Title: Rattus norvegicus Nudt19 – Acyl-coenzyme A diphosphatase NUDT19 [Q6AYD9]

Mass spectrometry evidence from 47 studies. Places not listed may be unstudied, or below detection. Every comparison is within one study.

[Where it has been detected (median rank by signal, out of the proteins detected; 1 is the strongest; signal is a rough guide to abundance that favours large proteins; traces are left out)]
• atrial cardiomyocytes — rank 960 of 4400 (1 study)
• kidney — rank 1800 of 7300 (3 studies, 1600 to 3800)
• heart left ventricle — rank 1200 of 3300 (4 studies, 770 to 1500)
• heart — rank 1400 of 4300 (8 studies, middle half 1300 to 1600)
• kidney tubules — rank 1800 of 5900 (1 study)
• primary hepatocytes — rank 1200 of 2200 (1 study)
• liver — rank 1600 of 3500 (9 studies, middle half 1300 to 1900)
• heart ventricle — rank 1400 of 2100 (1 study)
• left ventricle — rank 2200 of 5400 (1 study)
• cardiomyocytes — rank 2000 of 4200 (2 studies, 1800 to 2100)
• cultured neuronal cells — rank 2500 of 6300 (1 study)
• bone marrow mesenchymal stromal cells — rank 2700 of 7300 (1 study)
• right ventricle — rank 2300 of 5300 (1 study)
• nucleus accumbens — rank 2500 of 5900 (2 studies, 2200 to 2800)
• glomerulus — rank 2600 of 6200 (1 study)
• lung — rank 3100 of 7600 (2 studies, 2800 to 3400)
• spinal cord — rank 2900 of 6200 (3 studies, 2500 to 3800)
• Sertoli cells — rank 2500 of 4400 (1 study)
• hippocampus — rank 3600 of 8500 (2 studies, 2000 to 5200)
• submandibular gland — rank 2700 of 4700 (1 study)
• INS-1E cells — rank 4000 of 10000 (1 study)
• testis — rank 3000 of 5600 (1 study)
• right atrium — rank 3100 of 5700 (1 study)
• left atrium — rank 3100 of 5600 (1 study)
• prostate — rank 2600 of 3900 (1 study)
• lateral septum — rank 2600 of 3800 (1 study)
• trigeminal ganglion — rank 3200 of 4800 (1 study)
• NR8383 cells — rank 3900 of 6000 (1 study)
• neurointermediate lobe of pituitary — rank 4600 of 7000 (1 study)

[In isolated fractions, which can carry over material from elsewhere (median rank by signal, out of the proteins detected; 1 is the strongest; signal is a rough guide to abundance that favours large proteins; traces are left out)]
• INS-1E cells, membranes — rank 2700 of 9300 (1 study)

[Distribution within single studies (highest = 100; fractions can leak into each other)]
• left ventricle 100, right ventricle 86, right atrium 52, left atrium 45
• kidney 100, testis 38, lung 26
• fractions of INS-1E cells: membranes 100, whole 68, nucleus 25, cytoplasm 5

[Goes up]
• 7-day myotubes vs undifferentiated myoblasts, in membrane-enriched fraction of rat L6 myoblast cell line differentiated into myotubes: 1.9x (n=3)

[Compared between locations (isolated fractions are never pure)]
• cytoplasm vs total lysate, in Rattus norvegicus INS-1E cells: 16x lower (n=3)
• nucleus vs total lysate, in Rattus norvegicus INS-1E cells: 2.9x lower (n=3)
• left atrium vs left ventricle, in heart tissue of rats: 2.2x lower (n=3)
• lung vs kidney, in Rattus norvegicus: 4.1x lower (n=4)
• right atrium vs right ventricle, in heart tissue of rats: 1.7x lower (n=3)
• testis vs kidney, in Rattus norvegicus: 2.6x lower (n=4)